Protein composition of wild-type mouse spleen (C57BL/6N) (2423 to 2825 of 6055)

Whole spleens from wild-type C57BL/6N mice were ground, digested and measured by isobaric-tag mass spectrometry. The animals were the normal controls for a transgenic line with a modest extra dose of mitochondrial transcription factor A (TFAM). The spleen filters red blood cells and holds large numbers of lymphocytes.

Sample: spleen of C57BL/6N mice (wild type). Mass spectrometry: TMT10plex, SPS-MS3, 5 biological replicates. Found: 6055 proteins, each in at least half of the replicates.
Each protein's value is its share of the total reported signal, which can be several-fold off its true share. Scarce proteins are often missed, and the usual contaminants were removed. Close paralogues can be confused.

Vacuolar protein sorting-associated protein 26A (Vps26a) — 59 ppm
Protein KRI1 homolog (Kri1) — 59 ppm
Arf-GAP with coiled-coil, ANK repeat and PH domain-containing protein 1 (Acap1) — 59 ppm
Phosphatase and actin regulator 4 (Phactr4) — 59 ppm
Oxysterol-binding protein-related protein 9 (Osbpl9) — 59 ppm
Phosphatidylinositol-glycan-specific phospholipase D (Gpld1) — 59 ppm
Zinc finger C3HC-type protein 1 (Zc3hc1) — 59 ppm
Ribosomal RNA-processing protein 8 (Rrp8) — 59 ppm
Liprin-beta-2 (Ppfibp2) — 59 ppm
Exosome complex component MTR3 (Exosc6) — 59 ppm
Transcriptional repressor protein YY1 (Yy1) — 59 ppm
T-cell-specific guanine nucleotide triphosphate-binding protein 2 (Tgtp2/Tgtp1) — 59 ppm
Kelch repeat and BTB domain-containing protein 11 (Kbtbd11) — 59 ppm
Protein numb homolog (Numb) — 59 ppm
Leucyl-cystinyl aminopeptidase (Lnpep) — 59 ppm
U6 snRNA-associated Sm-like protein LSm8 (Lsm8) — 59 ppm
Mitochondrial-processing peptidase subunit beta (Pmpcb) — 59 ppm
Synaptojanin-1 (Synj1) — 59 ppm
Inactive tyrosine-protein kinase 7 (Ptk7) — 59 ppm
Mitochondrial glutamate carrier 1 (Slc25a22) — 59 ppm
COP9 signalosome complex subunit 8 (Cops8) — 58 ppm
Interferon-induced helicase C domain-containing protein 1 (Ifih1) — 58 ppm
ER membrane protein complex subunit 2 (Emc2) — 58 ppm
Runt-related transcription factor 3 (Runx3) — 58 ppm
Aldo-keto reductase family 1 member B7 (Akr1b7) — 58 ppm
Glutamate--cysteine ligase catalytic subunit (Gclc) — 58 ppm
Exosome complex component RRP40 (Exosc3) — 58 ppm
Plasminogen receptor (KT) (Plgrkt) — 58 ppm
Fas apoptotic inhibitory molecule 1 (Faim) — 58 ppm
Bis(5'-adenosyl)-triphosphatase enpp4 (Enpp4) — 58 ppm
Dual E2 ubiquitin-conjugating enzyme/E3 ubiquitin-protein ligase BIRC6 (Birc6) — 58 ppm
Protein LSM12 (Lsm12) — 58 ppm
Ring finger protein 113A2 (Rnf113a2) — 58 ppm
Vacuolar protein sorting-associated protein 37B (Vps37b) — 58 ppm
Probable JmjC domain-containing histone demethylation protein 2C (Jmjd1c) — 58 ppm
ATP-dependent (S)-NAD(P)H-hydrate dehydratase (Naxd) — 58 ppm
Regulator of G-protein signaling 14 (Rgs14) — 58 ppm
Unconventional myosin-Va (Myo5a) — 58 ppm
Terminal uridylyltransferase 4 (Tut4) — 57 ppm
TBC1 domain family member 5 (Tbc1d5) — 57 ppm
Interferon-stimulated 20 kDa exonuclease-like 2 (Isg20l2) — 57 ppm
Adenylyltransferase and sulfurtransferase MOCS3 (Mocs3) — 57 ppm
Neutrophil collagenase (Mmp8) — 57 ppm
Ribosome-releasing factor 2, mitochondrial (Gfm2) — 57 ppm
Protein canopy homolog 4 (Cnpy4) — 57 ppm
Secernin-3 (Scrn3) — 57 ppm
Thioredoxin domain-containing protein 12 (Txndc12) — 57 ppm
S-formylglutathione hydrolase (Esd) — 57 ppm
Syntaxin-17 (Stx17) — 57 ppm
AMP deaminase 3 (Ampd3) — 57 ppm
DnaJ heat shock protein family (Hsp40) member C13 (Dnajc13) — 57 ppm
Isopentenyl-diphosphate Delta-isomerase 1 (Idi1) — 57 ppm
Beta-hexosaminidase subunit alpha (Hexa) — 57 ppm
Histone-lysine N-methyltransferase SETD1A (Setd1a) — 57 ppm
Tubulin-specific chaperone C (Tbcc) — 57 ppm
tRNA-dihydrouridine(47) synthase [NAD(P)(+)]-like (Dus3l) — 57 ppm
Cleavage and polyadenylation specificity factor subunit 1 (Cpsf1) — 57 ppm
Aldehyde dehydrogenase family 16 member A1 (Aldh16a1) — 57 ppm
Activating signal cointegrator 1 (Trip4) — 57 ppm
Pre-mRNA-splicing factor ATP-dependent RNA helicase DHX16 (Dhx16) — 57 ppm
Tubulin gamma-1 chain (Tubg1/Tubg2) — 57 ppm
Ribonuclease pancreatic (Rnase1) — 57 ppm
E3 ubiquitin-protein ligase UBR4 (Ubr4) — 57 ppm
Charged multivesicular body protein 5 (Chmp5) — 57 ppm
DNA-directed RNA polymerase II subunit RPB4 (Polr2d) — 56 ppm
Importin subunit alpha-1 (Kpna2) — 56 ppm
GTP-binding protein Rheb (Rheb) — 56 ppm
5'-nucleotidase (Nt5e) — 56 ppm
Calcium-regulated heat stable protein 1 (Carhsp1) — 56 ppm
Protein HTATIP2 (Htatip2) — 56 ppm
YTH domain-containing family protein 1 (Ythdf1) — 56 ppm
Exosome complex component RRP45 (Exosc9) — 56 ppm
Transcription factor MafG (Mafg) — 56 ppm
ER membrane protein complex subunit 8 (Emc8) — 56 ppm
Serine/threonine-protein kinase TBK1 (Tbk1) — 56 ppm
Golgi SNAP receptor complex member 2 (Gosr2) — 56 ppm
Dr1-associated corepressor (Drap1) — 56 ppm
Platelet glycoprotein Ib alpha chain (Gp1ba) — 56 ppm
RNA-binding protein 14 (Gm21992) — 56 ppm
Mitochondrial import inner membrane translocase subunit TIM16 (Pam16) — 56 ppm
Histone-lysine N-methyltransferase 2A (Kmt2a) — 56 ppm
Chromosome-associated kinesin KIF4 (Kif4) — 56 ppm
Protein Daple (Ccdc88c) — 56 ppm
CCAAT/enhancer-binding protein zeta (Cebpz) — 55 ppm
Three-prime repair exonuclease 1 (Trex1) — 55 ppm
Vitronectin (Vtn) — 55 ppm
Syntaxin-11 (Stx11) — 55 ppm
Formin-binding protein 4 (Fnbp4) — 55 ppm
Ubiquitin/ISG15-conjugating enzyme E2 L6 (Ube2l6) — 55 ppm
Ubiquitin-like protein ISG15 (Isg15) — 55 ppm
Interferon regulatory factor 9 (Irf9) — 55 ppm
Eukaryotic translation initiation factor 3 subunit F (Eif3f) — 55 ppm
Probable U3 small nucleolar RNA-associated protein 11 (Utp11) — 55 ppm
Guanine nucleotide-binding protein G(I)/G(S)/G(O) subunit gamma-11 (Gng11) — 55 ppm
Z-DNA-binding protein 1 (Zbp1) — 55 ppm
LYR motif-containing protein 4 (Lyrm4) — 55 ppm
D-aminoacyl-tRNA deacylase 2 (Dtd2) — 55 ppm
Zinc phosphodiesterase ELAC protein 2 (Elac2) — 55 ppm
CCHC-type zinc finger nucleic acid binding protein (Cnbp) — 55 ppm
Protein phosphatase 1F (Ppm1f) — 55 ppm
H-2 class II histocompatibility antigen, A-B alpha chain (H2-Aa) — 55 ppm
Lysophosphatidylserine lipase ABHD12 (Abhd12) — 55 ppm
Gamma-synuclein (Sncg) — 55 ppm
Carboxypeptidase B (Cpb1) — 55 ppm
Protein PRRC2B (Prrc2b) — 55 ppm
Zinc finger protein 512B (Zfp512b) — 55 ppm
Prolyl endopeptidase (Prep) — 55 ppm
17S U2 SnRNP complex component HTATSF1 (Htatsf1) — 55 ppm
Ataxin-3 (Atxn3) — 55 ppm
Sorting nexin-27 (Snx27) — 55 ppm
TBC1 domain family member 1 (Tbc1d1) — 55 ppm
PTB domain-containing engulfment adapter protein 1 (Gulp1) — 55 ppm
Suppressor of SWI4 1 homolog (Ppan) — 54 ppm
Macrophage colony-stimulating factor 1 receptor (Csf1r) — 54 ppm
Guanine nucleotide-binding protein G(I)/G(S)/G(O) subunit gamma-T2 (Gngt2) — 54 ppm
Protein CutA (Cuta) — 54 ppm
Properdin (Cfp) — 54 ppm
WD repeat-containing protein 43 (Wdr43) — 54 ppm
Probable helicase senataxin (Setx) — 54 ppm
Active regulator of SIRT1 (Rps19bp1) — 54 ppm
Signal-induced proliferation-associated 1-like protein 1 (Sipa1l1) — 54 ppm
Polyunsaturated fatty acid lipoxygenase ALOX12 (Alox12) — 54 ppm
Aldehyde dehydrogenase family 3 member A2 (Aldh3a2) — 54 ppm
Leucine zipper protein 1 (Luzp1) — 54 ppm
Glutaminase kidney isoform, mitochondrial (Gls) — 54 ppm
Nephronectin (Npnt) — 54 ppm
Cysteine and histidine-rich domain-containing protein 1 (Chordc1) — 54 ppm
Hepatoma-derived growth factor-related protein 3 (Hdgfl3) — 54 ppm
ATP-dependent RNA helicase DDX54 (Ddx54) — 54 ppm
Unconventional prefoldin RPB5 interactor (Uri1) — 54 ppm
Fibulin-5 (Fbln5) — 54 ppm
RNA polymerase II subunit A C-terminal domain phosphatase SSU72 (Ssu72) — 54 ppm
WD repeat-containing protein 48 (Wdr48) — 54 ppm
Protein LBH (Lbh) — 54 ppm
RNA-binding protein with multiple splicing (Rbpms) — 54 ppm
Proline-rich AKT1 substrate 1 (Akt1s1) — 54 ppm
Ras GTPase-activating protein 4 (Rasa4) — 54 ppm
Importin-7 (Ipo7) — 53 ppm
B-cell receptor-associated protein 29 (Bcap29) — 53 ppm
Serine/threonine-protein kinase tousled-like 2 (Tlk2) — 53 ppm
Small ribosomal subunit protein mS34 (Mrps34) — 53 ppm
MLV-related proviral Env polyprotein (P10404) — 53 ppm
Steroid receptor RNA activator 1 (Sra1) — 53 ppm
Exosome complex component RRP4 (Exosc2) — 53 ppm
Proteasome assembly chaperone 4 (Psmg4) — 53 ppm
GRIP and coiled-coil domain-containing protein 1 (Gcc1) — 53 ppm
Vacuolar-sorting protein SNF8 (Snf8) — 53 ppm
Serine/threonine-protein kinase DCLK1 (Dclk1) — 53 ppm
Protein FAM114A2 (Fam114a2) — 53 ppm
Adapter molecule crk (Crk) — 53 ppm
Protein kinase C and casein kinase substrate in neurons protein 1 (Pacsin1) — 53 ppm
Transcription initiation factor TFIID subunit 3 (Taf3) — 53 ppm
Mitogen-activated protein kinase kinase kinase kinase 1 (Map4k1) — 53 ppm
Glycogen synthase kinase-3 alpha (Gsk3a) — 53 ppm
Protein RUFY3 (Rufy3) — 53 ppm
Dual specificity protein phosphatase 3 (Dusp3) — 53 ppm
Ig gamma-2A chain C region secreted form (Ighg2c) — 53 ppm
Interferon-inducible double-stranded RNA-dependent protein kinase activator A (Prkra) — 53 ppm
Inositol hexakisphosphate and diphosphoinositol-pentakisphosphate kinase (Ppip5k2) — 53 ppm
Microtubule-associated serine/threonine-protein kinase 4 (Mast4) — 53 ppm
Suppressor of IKBKE 1 (Sike1) — 53 ppm
Zinc finger protein 318 (Znf318) — 53 ppm
Chromodomain-helicase-DNA-binding protein 2 (Chd2) — 53 ppm
Condensin complex subunit 1 (Ncapd2) — 53 ppm
Plastin-1 (Pls1) — 53 ppm
Tetratricopeptide repeat protein 9C (Ttc9c) — 52 ppm
Activator of 90 kDa heat shock protein ATPase homolog 1 (Ahsa1) — 52 ppm
RanBP-type and C3HC4-type zinc finger-containing protein 1 (Rbck1) — 52 ppm
HBS1-like protein (Hbs1l) — 52 ppm
Lipopolysaccharide-responsive and beige-like anchor protein (Lrba) — 52 ppm
Cullin-4B (Cul4b) — 52 ppm
Spermatid perinuclear RNA-binding protein (Strbp) — 52 ppm
c-Myc-binding protein (Mycbp) — 52 ppm
Syntaxin-5 (Stx5) — 52 ppm
Arf-GAP with GTPase, ANK repeat and PH domain-containing protein 2 (Agap2) — 52 ppm
Transcription factor RelB (Relb) — 52 ppm
Chymotrypsin-like elastase family member 1 (Cela1) — 52 ppm
Phosphopantothenate--cysteine ligase (Ppcs) — 52 ppm
Low affinity immunoglobulin gamma Fc region receptor III-A (Fcgr4) — 52 ppm
Spastin (Spast) — 52 ppm
RNA-binding protein FXR2 (Fxr2) — 52 ppm
Outer kinetochore KNL1 complex subunit ZWINT (Zwint) — 52 ppm
Serine/threonine-protein phosphatase 2A catalytic subunit beta isoform (Ppp2cb) — 52 ppm
Eukaryotic translation initiation factor 3 subunit K (Eif3k) — 52 ppm
U3 small nucleolar RNA-interacting protein 2 (Rrp9) — 52 ppm
Translin (Tsn) — 52 ppm
Galactokinase (Galk1) — 52 ppm
Malectin (Mlec) — 52 ppm
Protein transport protein Sec61 subunit beta (Sec61b) — 52 ppm
Translation initiation factor eIF2B subunit gamma (Eif2b3) — 52 ppm
Endoglin (Eng) — 52 ppm
Integrin alpha-4 (Itga4) — 52 ppm
Nuclear pore complex protein Nup133 (Nup133) — 51 ppm
GA-binding protein subunit beta-1 (Gabpb1) — 51 ppm
Signal transducing adapter molecule 1 (Stam) — 51 ppm
Disheveled-associated activator of morphogenesis 1 (Daam1) — 51 ppm
Spindlin-1 (Spin1) — 51 ppm
Jupiter microtubule associated homolog 1 (Jpt1) — 51 ppm
Large ribosomal subunit protein mL46 (Mrpl46) — 51 ppm
Sorting nexin-15 (Snx15) — 51 ppm
TRAF-type zinc finger domain-containing protein 1 (Trafd1) — 51 ppm
Ubiquitin-conjugating enzyme E2 Q1 (Ube2q1) — 51 ppm
Protein Noxp20 (Fam114a1) — 51 ppm
U5 small nuclear ribonucleoprotein 40 kDa protein (Snrnp40) — 51 ppm
U3 small nucleolar RNA-associated protein 15 homolog (Utp15) — 51 ppm
Zinc finger protein 593 (Znf593) — 51 ppm
Protein capicua homolog (Cic) — 51 ppm
Zinc finger protein 143 (Znf143) — 51 ppm
Vacuolar fusion protein CCZ1 homolog (Ccz1) — 51 ppm
Ribosome biogenesis protein NSA2 homolog (Nsa2) — 51 ppm
Cofilin-2 (Cfl2) — 51 ppm
5-oxoprolinase (Oplah) — 51 ppm
Protein Shroom3 (Shroom3) — 51 ppm
6-pyruvoyl tetrahydrobiopterin synthase (Pts) — 51 ppm
Histone-binding protein RBBP4 (Rbbp4) — 50 ppm
tRNA N6-adenosine threonylcarbamoyltransferase (Osgep) — 50 ppm
Glucocorticoid modulatory element-binding protein 1 (Gmeb1) — 50 ppm
Ribosome production factor 1 (Rpf1) — 50 ppm
Protein phosphatase Slingshot homolog 2 (Ssh2) — 50 ppm
Peroxiredoxin-like 2A (Prxl2a) — 50 ppm
Ribose-5-phosphate isomerase (Rpia) — 50 ppm
Protein max (Max) — 50 ppm
Myotubularin-related protein 5 (Sbf1) — 50 ppm
Monoglyceride lipase (Mgll) — 50 ppm
Cullin-1 (Cul1) — 50 ppm
S1 RNA-binding domain-containing protein 1 (Srbd1) — 50 ppm
Amine oxidase [copper-containing] 3 (Aoc3) — 50 ppm
Transmembrane emp24 domain-containing protein 4 (Tmed4) — 50 ppm
E3 ubiquitin-protein ligase RNF31 (Rnf31) — 50 ppm
Coiled-coil domain-containing protein 9 (Ccdc9) — 50 ppm
Metastasis-associated protein MTA1 (Mta1) — 50 ppm
Receptor-type tyrosine-protein phosphatase eta (Ptprj) — 50 ppm
UV excision repair protein RAD23 homolog A (Rad23a) — 50 ppm
Golgi phosphoprotein 3 (Golph3) — 50 ppm
cAMP-regulated phosphoprotein 19 (Arpp19) — 50 ppm
Leucine-rich repeat-containing protein 40 (Lrrc40) — 50 ppm
Thymosin beta 15b like (Tmsb15l) — 50 ppm
B-TFIID TATA-box binding protein associated factor 1 (Btaf1) — 50 ppm
Basal cell adhesion molecule (Bcam) — 50 ppm
Proline-serine-threonine phosphatase-interacting protein 1 (Pstpip1) — 50 ppm
Tetratricopeptide repeat protein 38 (Ttc38) — 50 ppm
Exocyst complex component 4 (Exoc4) — 50 ppm
Apoptosis-associated speck-like protein containing a CARD (Pycard) — 50 ppm
Large ribosomal subunit protein mL62 (Mrpl58) — 50 ppm
Rabenosyn-5 (Rbsn) — 50 ppm
Histone-lysine N-methyltransferase EHMT1 (Ehmt1) — 49 ppm
Nucleoside diphosphate kinase A (Nme1) — 49 ppm
Gephyrin (Gphn) — 49 ppm
Protoporphyrinogen oxidase (Ppox) — 49 ppm
Cleavage stimulation factor subunit 2 tau variant (Cstf2t) — 49 ppm
BAG family molecular chaperone regulator 5 (Bag5) — 49 ppm
Myeloid differentiation primary response protein MyD88 (Myd88) — 49 ppm
Eukaryotic translation initiation factor 2D (Eif2d) — 49 ppm
Pericentriolar material 1 protein (Pcm1) — 49 ppm
High affinity immunoglobulin epsilon receptor subunit gamma (Fcer1g) — 49 ppm
Mitogen-activated protein kinase 3 (Mapk3) — 49 ppm
Dynein light chain roadblock-type 1 (Dynlrb1) — 49 ppm
RNA-binding protein 5 (Rbm5) — 49 ppm
POU domain, class 2, transcription factor 2 (Pou2f2) — 49 ppm
Glutathione S-transferase LANCL1 (Lancl1) — 49 ppm
Transcriptional regulator QRICH1 (Qrich1) — 49 ppm
M-phase phosphoprotein 6 (Mphosph6) — 49 ppm
Cadherin-11 (Cdh11) — 49 ppm
OCIA domain-containing protein 1 (Ociad1) — 49 ppm
N-acetylgalactosamine-6-sulfatase (Galns) — 49 ppm
BMS1 homolog, ribosome assembly protein (Yeast) (Bms1) — 49 ppm
Putative E3 ubiquitin-protein ligase UBR7 (Ubr7) — 49 ppm
BRCA2 and CDKN1A-interacting protein (Bccip) — 49 ppm
COMM domain-containing protein 9 (Commd9) — 49 ppm
Protein IWS1 homolog (Iws1) — 49 ppm
Ribosomal RNA small subunit methyltransferase NEP1 (Emg1) — 49 ppm
B-cell antigen receptor complex-associated protein alpha chain (Cd79a) — 49 ppm
Vacuolar protein-sorting-associated protein 25 (Vps25) — 49 ppm
Protein arginine N-methyltransferase 5 (Prmt5) — 49 ppm
Zinc finger protein 706 (Znf706) — 49 ppm
SAM and SH3 domain-containing protein 1 (Sash1) — 49 ppm
Ubiquitin-fold modifier-conjugating enzyme 1 (Ufc1) — 49 ppm
Surfeit locus protein 2 (Surf2) — 49 ppm
Hemicentin-1 (Hmcn1) — 49 ppm
Small ribosomal subunit protein eS27-like (Rps27l) — 49 ppm
ADP-ribosyl cyclase/cyclic ADP-ribose hydrolase 1 (Cd38) — 49 ppm
UPF0449 protein C19orf25 homolog (Q9D7E4) — 49 ppm
Kinesin light chain 2 (Klc2) — 49 ppm
SUZ RNA-binding domain-containing (Szrd1) — 48 ppm
KH domain-containing, RNA-binding, signal transduction-associated protein 3 (Khdrbs3) — 48 ppm
Bifunctional coenzyme A synthase (Coasy) — 48 ppm
Vacuolar protein sorting-associated protein 11 homolog (Vps11) — 48 ppm
Protein transport protein Sec23A (Sec23a) — 48 ppm
Malonate--CoA ligase ACSF3, mitochondrial (Acsf3) — 48 ppm
1-phosphatidylinositol 4,5-bisphosphate phosphodiesterase beta-3 (Plcb3) — 48 ppm
NAD-dependent protein deacetylase sirtuin-2 (Sirt2) — 48 ppm
Complement factor I (Cfi) — 48 ppm
Inositol-3-phosphate synthase 1 (Isyna1) — 48 ppm
Dipeptidyl peptidase 4 (Dpp4) — 48 ppm
Ras-related protein Rab-5A (Rab5a) — 48 ppm
Mitogen-activated protein kinase kinase kinase kinase 4 (Map4k4) — 48 ppm
Rab11 family-interacting protein 5 (Rab11fip5) — 48 ppm
Exosome complex exonuclease RRP42 (Exosc7) — 48 ppm
Oxysterol-binding protein-related protein 11 (Osbpl11) — 48 ppm
Small acidic protein (Smap) — 48 ppm
CD180 antigen (Cd180) — 48 ppm
E3 ubiquitin-protein ligase TRIM33 (Trim33) — 48 ppm
Importin subunit alpha-3 (Kpna4) — 48 ppm
Elongation factor Ts, mitochondrial (Tsfm) — 48 ppm
E3 ubiquitin-protein ligase RING2 (Rnf2) — 48 ppm
Upstream stimulatory factor 1 (Usf1) — 48 ppm
Transmembrane emp24 domain-containing protein 9 (Tmed9) — 48 ppm
Zinc finger ZZ-type and EF-hand domain-containing protein 1 (Zzef1) — 48 ppm
Protein OS-9 (Os9) — 48 ppm
Latent-transforming growth factor beta-binding protein 4 (Ltbp4) — 48 ppm
Transformer-2 protein homolog alpha (Tra2a) — 48 ppm
Exopolyphosphatase PRUNE1 (Prune1) — 48 ppm
Protein unc-119 homolog B (Unc119b) — 48 ppm
Vesicular integral-membrane protein VIP36 (Lman2) — 48 ppm
Ubiquitin carboxyl-terminal hydrolase 10 (Usp10) — 48 ppm
Cyclin-dependent kinase 13 (Cdk13) — 48 ppm
NF-kappa-B-repressing factor (Nkrf) — 47 ppm
Protein phosphatase methylesterase 1 (Ppme1) — 47 ppm
GTPase IMAP family member 9 (Gimap9) — 47 ppm
U6 snRNA-associated Sm-like protein LSm7 (Lsm7) — 47 ppm
Histone H2B type 2-E (H2bc21) — 47 ppm
Eukaryotic translation initiation factor 4E transporter (Eif4enif1) — 47 ppm
Protein MTSS 1 (Mtss1) — 47 ppm
Nuclear pore complex protein Nup88 (Nup88) — 47 ppm
Voltage-gated monoatomic cation channel TMEM109 (Tmem109) — 47 ppm
Zinc finger protein 385A (Znf385a) — 47 ppm
V-type proton ATPase 116 kDa subunit a 1 (Atp6v0a1) — 47 ppm
Core histone macro-H2A.2 (Macroh2a2) — 47 ppm
E3 ubiquitin-protein ligase TRIM65 (Trim65) — 47 ppm
Choline-phosphate cytidylyltransferase A (Pcyt1a) — 47 ppm
Proline-rich protein 14 (Prr14) — 47 ppm
G patch domain-containing protein 8 (Gpatch8) — 47 ppm
Pogo transposable element with ZNF domain (Pogz) — 47 ppm
PHD finger protein 23 (Phf23) — 47 ppm
MAP kinase-activated protein kinase 3 (Mapkapk3) — 47 ppm
G patch domain-containing protein 1 (Gpatch1) — 47 ppm
Bromodomain-containing protein 9 (Brd9) — 47 ppm
Nucleoporin SEH1 (Seh1l) — 47 ppm
Protein SPT2 homolog (Spty2d1) — 47 ppm
Membrane-associated progesterone receptor component 2 (Pgrmc2) — 47 ppm
BAG family molecular chaperone regulator 2 (Bag2) — 47 ppm
Docking protein 3 (Dok3) — 47 ppm
ATPase family, AAA domain containing 2B (Atad2b) — 47 ppm
SNARE-associated protein Snapin (Snapin) — 47 ppm
Ribonucleoside-diphosphate reductase large subunit (Rrm1) — 47 ppm
Prenylcysteine oxidase 1 (Pcyox1) — 47 ppm
Serine/threonine-protein kinase 3 (Stk3) — 47 ppm
Mucosa-associated lymphoid tissue lymphoma translocation protein 1 homolog (Malt1) — 47 ppm
Nucleoporin p58/p45 (Nup58) — 47 ppm
Pleckstrin homology domain-containing family A member 2 (Plekha2) — 47 ppm
Protein FAM162A (Fam162a) — 47 ppm
Epidermal growth factor receptor kinase substrate 8 (Eps8) — 47 ppm
Syntaxin-binding protein 1 (Stxbp1) — 46 ppm
Interferon regulatory factor 8 (Irf8) — 46 ppm
Ribosome biogenesis protein BRX1 homolog (Brix1) — 46 ppm
Mitogen-activated protein kinase kinase kinase kinase 5 (Map4k5) — 46 ppm
PH-interacting protein (Phip) — 46 ppm
Heat shock factor protein 1 (Hsf1) — 46 ppm
Disintegrin and metalloproteinase domain-containing protein 17 (Adam17) — 46 ppm
RNA-binding protein 8A (Rbm8a) — 46 ppm
YEATS domain-containing protein 4 (Yeats4) — 46 ppm
Cyclin-T1 (Ccnt1) — 46 ppm
Coiled-coil domain-containing protein 25 (Ccdc25) — 46 ppm
Low molecular weight phosphotyrosine protein phosphatase (Acp1) — 46 ppm
Terminal uridylyltransferase 7 (Tut7) — 46 ppm
CYFIP-related Rac1 interactor A (Cyria) — 46 ppm
Large ribosomal subunit protein uL16m (Mrpl16) — 46 ppm
Thioredoxin-related transmembrane protein 1 (Tmx1) — 46 ppm
Centrosomal protein 192 (Cep192) — 46 ppm
Phosphatidylinositide phosphatase SAC2 (Inpp5f) — 46 ppm
Serine/threonine-protein kinase 17B (Stk17b) — 46 ppm
Marginal zone B- and B1-cell-specific protein (Mzb1) — 46 ppm
Myocyte enhancer factor 2C (Mef2c) — 46 ppm
Ubiquitin-associated protein 2 (Ubap2) — 46 ppm
Vascular endothelial zinc finger 1 (Vezf1) — 46 ppm
Small ribosomal subunit protein mS23 (Mrps23) — 46 ppm
Hepatocyte growth factor-regulated tyrosine kinase substrate (Hgs) — 46 ppm
WD repeat and HMG-box DNA-binding protein 1 (Wdhd1) — 46 ppm
Structure-specific endonuclease subunit SLX4 (Slx4) — 46 ppm
Haloacid dehalogenase-like hydrolase domain-containing protein 2 (Hdhd2) — 46 ppm
NEDD8-activating enzyme E1 regulatory subunit (Nae1) — 46 ppm
Tumor necrosis factor alpha-induced protein 8-like protein 2 (Tnfaip8l2) — 46 ppm
Interferon regulatory factor 2 (Irf2) — 46 ppm
CDK5 regulatory subunit-associated protein 2 (Cdk5rap2) — 45 ppm
Thyroid receptor-interacting protein 6 (Trip6) — 45 ppm
Immunoglobulin kappa variable 6-13 (Igkv6-13) — 45 ppm
Small ribosomal subunit protein mS35 (Mrps35) — 45 ppm
Ubiquitin-conjugating enzyme E2 variant 1 (Ube2v1) — 45 ppm
Enhancer of polycomb homolog 1 (Epc1) — 45 ppm
T-cell surface glycoprotein CD5 (Cd5) — 45 ppm
Pre-mRNA-splicing factor CWC22 homolog (Cwc22) — 45 ppm
Neudesin (Nenf) — 45 ppm
Vacuolar protein sorting-associated protein 72 homolog (Vps72) — 45 ppm
Guanine nucleotide-binding protein-like 1 (Gnl1) — 45 ppm
Tyrosine-protein phosphatase non-receptor type substrate 1 (Sirpa) — 45 ppm
Ubiquilin-2 (Ubqln2) — 45 ppm
Forkhead box protein O1 (Foxo1) — 45 ppm
COP9 signalosome complex subunit 6 (Cops6) — 45 ppm
Ribosomal oxygenase 2 (Riox2) — 45 ppm
Protein mono-ADP-ribosyltransferase PARP9 (Parp9) — 45 ppm
Sorting nexin-4 (Snx4) — 45 ppm
Integrator complex subunit 4 (Ints4) — 45 ppm
MOB kinase activator 2 (Mob2) — 45 ppm